Arabidopsis thaliana PVA41 (Vesicle-associated protein 4-1) [Q1ECE0]

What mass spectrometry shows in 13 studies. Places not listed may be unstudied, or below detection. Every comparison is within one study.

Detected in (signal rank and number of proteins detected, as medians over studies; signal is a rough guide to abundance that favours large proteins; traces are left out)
- whole plant | #2200 of 4600 (3 studies, 1800 to 2800)
- seedling | #2700 of 4900 (3 studies, 2400 to 4700)
- root | #2900 of 4700 (2 studies, 2800 to 3100)
- seed | #5100 of 7800 (1 study)

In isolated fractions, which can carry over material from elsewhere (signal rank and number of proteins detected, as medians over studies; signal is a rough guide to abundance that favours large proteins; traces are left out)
- root, plasma membrane | #1100 of 4800 (1 study)
- cultured cells, clathrin-coated vesicles | #970 of 3400 (1 study)

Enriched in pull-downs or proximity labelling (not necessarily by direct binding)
- functional Af1521 macro domain vs non-functional G42E macro domain pull-down — ADP-ribose affinity pull-downs from leaves of Arabidopsis thaliana plants expressing dexamethasone-inducible AvrRpm1-HA, treated with dexamethasone — quantified only in Af1521 macro (n=3)

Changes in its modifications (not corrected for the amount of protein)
- K226 ubiquitination (K-ε-GG) (Q1ECE0): dexamethasone (10 µM, 6 h, VND7 induction) vs mock, in VND7-VP16-GR line — 10-day-old Arabidopsis thaliana seedlings — 4.8x higher (n=4)